Title: TG 18:0_12:0_18:0

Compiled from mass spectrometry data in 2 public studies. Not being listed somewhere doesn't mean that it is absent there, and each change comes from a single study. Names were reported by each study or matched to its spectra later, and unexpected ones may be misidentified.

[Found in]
- blood plasma (Homo sapiens) [1 study]
- lung (Mus musculus) [1 study]
- lung (Mus musculus with Mycobacterium tuberculosis) [1 study]